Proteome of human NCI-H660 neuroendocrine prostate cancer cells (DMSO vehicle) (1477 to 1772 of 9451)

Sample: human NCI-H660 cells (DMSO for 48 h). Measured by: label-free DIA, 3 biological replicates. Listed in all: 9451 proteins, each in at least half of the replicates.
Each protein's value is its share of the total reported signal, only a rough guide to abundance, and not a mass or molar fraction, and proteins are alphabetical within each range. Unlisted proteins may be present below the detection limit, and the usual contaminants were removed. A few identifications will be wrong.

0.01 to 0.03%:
- ABCE1, ATP-binding cassette sub-family E member 1
- ABHD10, Palmitoyl-protein thioesterase ABHD10, mitochondrial
- ABHD11, sn-1-specific diacylglycerol lipase ABHD11
- ACADS, Short-chain specific acyl-CoA dehydrogenase, mitochondrial
- ACAT2, Acetyl-CoA acetyltransferase, cytosolic
- ACO1, Cytoplasmic aconitate hydratase
- ACOX1, Peroxisomal acyl-coenzyme A oxidase 1
- ACP2, Lysosomal acid phosphatase
- ACTR1A, Alpha-centractin
- ACTR3, Actin-related protein 3
- ACYP1, Acylphosphatase-1
- AGK, Acylglycerol kinase, mitochondrial
- AGPS, Alkyldihydroxyacetonephosphate synthase, peroxisomal
- AHCYL1, S-adenosylhomocysteine hydrolase-like protein 1
- AKAP8L, A-kinase anchor protein 8-like
- ALG5, Dolichyl-phosphate beta-glucosyltransferase
- ANXA11, Annexin A11
- AP2A1, AP-2 complex subunit alpha-1
- AP3D1, AP-3 complex subunit delta-1
- ARHGAP1, Rho GTPase-activating protein 1
- ARL8B, ADP-ribosylation factor-like protein 8B
- ASAH1, Acid ceramidase
- ATP2A3, Sarcoplasmic/endoplasmic reticulum calcium ATPase 3
- B3GAT3, Galactosylgalactosylxylosylprotein 3-beta-glucuronosyltransferase 3
- BZW1, eIF5-mimic protein 2
- CAB39, Calcium-binding protein 39
- CAPRIN1, Caprin-1
- CD2AP, CD2-associated protein
- CDC37, Hsp90 co-chaperone Cdc37
- CDK5, Cyclin-dependent kinase 5
- CHCHD2, Coiled-coil-helix-coiled-coil-helix domain-containing protein 2
- CHDH, Choline dehydrogenase, mitochondrial
- CISD2, CDGSH iron-sulfur domain-containing protein 2
- CKMT1A, Creatine kinase U-type, mitochondrial
- CLDN7, Claudin-7
- CLNS1A, Methylosome subunit pICln
- CLTCL1, Clathrin heavy chain 2
- CMAS, N-acylneuraminate cytidylyltransferase
- CNN2, Calponin-2
- COG2, Conserved oligomeric Golgi complex subunit 2
- COPZ1, Coatomer subunit zeta-1
- CORO1A, Coronin-1A
- CORO1B, Coronin-1B
- CORO2A, Coronin-2A
- CORO7, Coronin-7
- CREG1, Protein CREG1
- CSTF3, Cleavage stimulation factor subunit 3
- CTBP2, C-terminal-binding protein 2
- CUL2, Cullin-2
- CYP51A1, Lanosterol 14-alpha demethylase
- DDX19B, ATP-dependent RNA helicase DDX19B
- DDX41, Probable ATP-dependent RNA helicase DDX41
- DDX54, ATP-dependent RNA helicase DDX54
- DENND4C, DENN domain-containing protein 4C
- DHX29, ATP-dependent RNA helicase DHX29
- DNAJA2, DnaJ homolog subfamily A member 2
- DNAJC7, DnaJ homolog subfamily C member 7
- DNAJC8, DnaJ homolog subfamily C member 8
- DNAJC9, DnaJ homolog subfamily C member 9
- DNTTIP1, Deoxynucleotidyltransferase terminal-interacting protein 1
- DSP, Desmoplakin
- ECHS1, Enoyl-CoA hydratase, mitochondrial
- EED, Polycomb protein EED
- EIF3H, Eukaryotic translation initiation factor 3 subunit H
- EIF3I, Eukaryotic translation initiation factor 3 subunit I
- ELP3, Elongator complex protein 3
- EMC3, ER membrane protein complex subunit 3
- ENOPH1, Enolase-phosphatase E1
- ENPP4, Bis(5'-adenosyl)-triphosphatase ENPP4
- EPS8L2, Epidermal growth factor receptor kinase substrate 8-like protein 2
- ERMP1, Endoplasmic reticulum metallopeptidase 1
- EWSR1, RNA-binding protein EWS
- FAHD1, Oxaloacetate tautomerase FAHD1, mitochondrial
- FAM3C, Protein FAM3C
- FIP1L1, Pre-mRNA 3'-end-processing factor FIP1
- FLOT2, Flotillin-2
- FN3K, Fructosamine-3-kinase
- FOXK1, Forkhead box protein K1
- FUNDC2, FUN14 domain-containing protein 2
- GALK1, Galactokinase
- GALNT2, Polypeptide N-acetylgalactosaminyltransferase 2
- GATD1, Glutamine amidotransferase-like class 1 domain-containing protein 1
- GLS, Glutaminase kidney isoform, mitochondrial
- GMPPB, Mannose-1-phosphate guanylyltransferase catalytic subunit beta
- GNA13, Guanine nucleotide-binding protein subunit alpha-13
- GNAQ, Guanine nucleotide-binding protein G(q) subunit alpha
- GNAS, Guanine nucleotide-binding protein G(s) subunit alpha isoforms short
- GNE, Bifunctional UDP-N-acetylglucosamine 2-epimerase/N-acetylmannosamine kinase
- GNL3, Guanine nucleotide-binding protein-like 3
- GNPDA1, Glucosamine-6-phosphate deaminase 1
- GOLT1B, Vesicle transport protein GOT1B
- GPC3, Glypican-3
- GPHN, Gephyrin
- GRPEL1, GrpE protein homolog 1, mitochondrial
- GSTO1, Glutathione S-transferase omega-1
- GTPBP10, GTP-binding protein 10
- HBS1L, HBS1-like protein
- HDGF, Hepatoma-derived growth factor
- HEBP1, Heme-binding protein 1
- HIBCH, 3-hydroxyisobutyryl-CoA hydrolase, mitochondrial
- HPCAL1, Hippocalcin-like protein 1
- HSD17B7, 3-keto-steroid reductase/17-beta-hydroxysteroid dehydrogenase 7
- IDH3G, Isocitrate dehydrogenase [NAD] subunit gamma, mitochondrial
- IFI30, Gamma-interferon-inducible lysosomal thiol reductase
- IMPA1, Inositol monophosphatase 1
- IMPA2, Inositol monophosphatase 2
- ISOC1, Isochorismatase domain-containing protein 1
- KDM1A, Lysine-specific histone demethylase 1A
- KDSR, 3-ketodihydrosphingosine reductase
- KHDRBS3, KH domain-containing, RNA-binding, signal transduction-associated protein 3
- KIF11, Kinesin-like protein KIF11
- KLK14, Kallikrein-14
- KYAT3, Kynurenine--oxoglutarate transaminase 3
- LAMTOR2, Ragulator complex protein LAMTOR2
- LBR, Delta(14)-sterol reductase LBR
- LEMD3, Inner nuclear membrane protein Man1
- LIG1, DNA ligase 1
- LIG3, DNA ligase 3
- LLGL2, LLGL scribble cell polarity complex component 2
- LYN, Tyrosine-protein kinase Lyn
- LYRM7, Complex III assembly factor LYRM7
- LZTFL1, Leucine zipper transcription factor-like protein 1
- MACF1, Microtubule-actin cross-linking factor 1, isoforms 1/2/3/4/5
- MAGEC1, Melanoma-associated antigen C1
- MAP1S, Microtubule-associated protein 1S
- MAT2A, S-adenosylmethionine synthase isoform type-2
- MCCC1, Methylcrotonoyl-CoA carboxylase subunit alpha, mitochondrial
- MCCC2, Methylcrotonoyl-CoA carboxylase beta chain, mitochondrial
- MED1, Mediator of RNA polymerase II transcription subunit 1
- METAP1, Methionine aminopeptidase 1
- MFSD10, Major facilitator superfamily domain-containing protein 10
- MIA2, Melanoma inhibitory activity protein 2
- MIA3, Transport and Golgi organization protein 1 homolog
- MKI67, Proliferation marker protein Ki-67
- MROH1, Maestro heat-like repeat-containing protein family member 1
- MRPL13, Large ribosomal subunit protein uL13m
- MRPL14, Large ribosomal subunit protein uL14m
- MRPL21, Large ribosomal subunit protein bL21m
- MRPL27, Large ribosomal subunit protein bL27m
- MRPL39, Large ribosomal subunit protein mL39
- MRPL44, Large ribosomal subunit protein mL44
- MRPL58, Large ribosomal subunit protein mL62
- MRPS18B, Small ribosomal subunit protein mS40
- MRPS23, Small ribosomal subunit protein mS23
- MRPS28, Small ribosomal subunit protein bS1m
- MT2A, Metallothionein-2
- MTHFD1L, Monofunctional C1-tetrahydrofolate synthase, mitochondrial
- MYO18A, Unconventional myosin-XVIIIa
- MYO1C, Unconventional myosin-Ic
- NAAA, N-acylethanolamine-hydrolyzing acid amidase
- NAXE, NAD(P)H-hydrate epimerase
- NCAM1, Neural cell adhesion molecule 1
- NCAPD2, Condensin complex subunit 1
- NCLN, BOS complex subunit NCLN
- NDUFA10, NADH dehydrogenase [ubiquinone] 1 alpha subcomplex subunit 10, mitochondrial
- NDUFA11, NADH dehydrogenase [ubiquinone] 1 alpha subcomplex subunit 11
- NDUFA8, NADH dehydrogenase [ubiquinone] 1 alpha subcomplex subunit 8
- NDUFB7, NADH dehydrogenase [ubiquinone] 1 beta subcomplex subunit 7
- NELFE, Negative elongation factor E
- NIT2, Omega-amidase NIT2
- NOP2, 28S rRNA (cytosine(4447)-C(5))-methyltransferase
- NSFL1C, NSFL1 cofactor p47
- NUDT19, Acyl-coenzyme A diphosphatase NUDT19
- NUP188, Nucleoporin NUP188
- NUP98, Nuclear pore complex protein Nup98-Nup96
- OAS3, 2'-5'-oligoadenylate synthase 3
- OCIAD1, OCIA domain-containing protein 1
- OGT, UDP-N-acetylglucosamine--peptide N-acetylglucosaminyltransferase 110 kDa subunit
- OVCA2, Esterase OVCA2
- PAAF1, Proteasomal ATPase-associated factor 1
- PAIP1, Polyadenylate-binding protein-interacting protein 1
- PAK2, Serine/threonine-protein kinase PAK 2
- PAK4, Serine/threonine-protein kinase PAK 4
- PAPOLA, Poly(A) polymerase alpha
- PARG, Poly(ADP-ribose) glycohydrolase
- PBDC1, Protein PBDC1
- PBRM1, Protein polybromo-1
- PCBD1, Pterin-4-alpha-carbinolamine dehydratase
- PDE12, 2',5'-phosphodiesterase 12
- PDIA5, Protein disulfide-isomerase A5
- PELO, Protein pelota homolog
- PICALM, Phosphatidylinositol-binding clathrin assembly protein
- PIP4P1, Type 1 phosphatidylinositol 4,5-bisphosphate 4-phosphatase
- PIR, Pirin
- PLS1, Plastin-1
- PODXL, Podocalyxin
- POGZ, Pogo transposable element with ZNF domain
- POLDIP3, Polymerase delta-interacting protein 3
- POLR2B, DNA-directed RNA polymerase II subunit RPB2
- POP1, Ribonucleases P/MRP protein subunit POP1
- PPID, Peptidyl-prolyl cis-trans isomerase D
- PPIL1, Peptidyl-prolyl cis-trans isomerase-like 1
- PPM1L, Protein phosphatase 1L
- PPP2R5C, Serine/threonine-protein phosphatase 2A 56 kDa regulatory subunit gamma isoform
- PRIM1, DNA primase small subunit
- PRIM2, DNA primase large subunit
- PRKAG1, 5'-AMP-activated protein kinase subunit gamma-1
- PRPF3, U4/U6 small nuclear ribonucleoprotein Prp3
- PSMB5, Proteasome subunit beta type-5
- PSMD14, 26S proteasome non-ATPase regulatory subunit 14
- PSMD7, 26S proteasome non-ATPase regulatory subunit 7
- PTBP3, Polypyrimidine tract-binding protein 3
- PTGES2, Prostaglandin E synthase 2
- PTGR1, Prostaglandin reductase 1
- PTPA, Serine/threonine-protein phosphatase 2A activator
- PTPN2, Tyrosine-protein phosphatase non-receptor type 2
- PTPRF, Receptor-type tyrosine-protein phosphatase F
- PUM3, Pumilio homolog 3
- PWP2, Periodic tryptophan protein 2 homolog
- QARS1, Glutamine--tRNA ligase
- RAB1A, Ras-related protein Rab-1A
- RAB22A, Ras-related protein Rab-22A
- RACGAP1, Rac GTPase-activating protein 1
- RAD23B, UV excision repair protein RAD23 homolog B
- RALA, Ras-related protein Ral-A
- RANGAP1, Ran GTPase-activating protein 1
- RBM47, RNA-binding protein 47
- RFC3, Replication factor C subunit 3
- RFT1, Man(5)GlcNAc(2)-PP-dolichol translocation protein RFT1
- RHBDD2, Rhomboid domain-containing protein 2
- RIOK3, Serine/threonine-protein kinase RIO3
- RNMT, mRNA cap guanine-N(7) methyltransferase
- RNPS1, RNA-binding protein with serine-rich domain 1
- RPA2, Replication protein A 32 kDa subunit
- RPL34, Large ribosomal subunit protein eL34
- RPRD1B, Regulation of nuclear pre-mRNA domain-containing protein 1B
- RPS6KA5, Ribosomal protein S6 kinase alpha-5
- RRAGA, Ras-related GTP-binding protein A
- RRM2B, Ribonucleoside-diphosphate reductase subunit M2 B
- RRS1, Ribosome biogenesis regulatory protein homolog
- RTCB, RNA-splicing ligase RtcB homolog
- SAE1, SUMO-activating enzyme subunit 1
- SBDS, Ribosome maturation protein SBDS
- SCYL2, SCY1-like protein 2
- SDC1, Syndecan-1
- SDF2L1, Stromal cell-derived factor 2-like protein 1
- SDHC, Succinate dehydrogenase cytochrome b560 subunit, mitochondrial
- SEC31A, Protein transport protein Sec31A
- SERBP1, SERPINE1 mRNA-binding protein 1
- SF3A3, Splicing factor 3A subunit 3
- SFRP5, Secreted frizzled-related protein 5
- SH3GL1, Endophilin-A2
- SH3GLB2, Endophilin-B2
- SLC1A4, Neutral amino acid transporter A
- SLC25A19, Mitochondrial thiamine pyrophosphate carrier
- SLC25A22, Mitochondrial glutamate carrier 1
- SMAP1, Stromal membrane-associated protein 1
- SNW1, SNW domain-containing protein 1
- SNX1, Sorting nexin-1
- SNX9, Sorting nexin-9
- SPR, Sepiapterin reductase
- SREK1, Splicing regulatory glutamine/lysine-rich protein 1
- SRP72, Signal recognition particle subunit SRP72
- STIM1, Stromal interaction molecule 1
- STK39, STE20/SPS1-related proline-alanine-rich protein kinase
- STRAP, Serine-threonine kinase receptor-associated protein
- SUGT1, Protein SGT1 homolog
- SUPT5H, Transcription elongation factor SPT5
- SUPV3L1, ATP-dependent RNA helicase SUPV3L1, mitochondrial
- SYMPK, Symplekin
- TARS2, Threonine--tRNA ligase, mitochondrial
- TBCD, Tubulin-specific chaperone D
- TCERG1, Transcription elongation regulator 1
- TES, Testin
- THOC1, THO complex subunit 1
- THOC5, THO complex subunit 5
- TMEM126A, Transmembrane protein 126A
- TMEM65, Transmembrane protein 65
- TRAPPC3, Trafficking protein particle complex subunit 3
- TRAPPC5, Trafficking protein particle complex subunit 5
- TRAPPC6B, Trafficking protein particle complex subunit 6B
- TRAPPC8, Trafficking protein particle complex subunit 8
- TRMT10C, tRNA methyltransferase 10 homolog C
- TSG101, Tumor susceptibility gene 101 protein
- UBE4A, Ubiquitin conjugation factor E4 A
- UBR7, Putative E3 ubiquitin-protein ligase UBR7
- UBTF, Nucleolar transcription factor 1
- UPF2, Regulator of nonsense transcripts 2
- UROD, Uroporphyrinogen decarboxylase
- USP47, Ubiquitin carboxyl-terminal hydrolase 47
- USP5, Ubiquitin carboxyl-terminal hydrolase 5
- VAC14, Protein VAC14 homolog
- VCPIP1, Deubiquitinating protein VCPIP1
- VIL1, Villin-1
- VKORC1, Vitamin K epoxide reductase complex subunit 1
- VPS25, Vacuolar protein-sorting-associated protein 25
- WASHC5, WASH complex subunit 5
- WDR11, WD repeat-containing protein 11
- WDR5, WD repeat-containing protein 5
- XPC, DNA repair protein complementing XP-C cells
- YIPF4, Protein YIPF4
- YWHAH, 14-3-3 protein eta
- ZC2HC1A, Zinc finger C2HC domain-containing protein 1A
- ZMPSTE24, CAAX prenyl protease 1 homolog
- ZMYND8, MYND-type zinc finger-containing chromatin reader ZMYND8
- ZNF326, DBIRD complex subunit ZNF326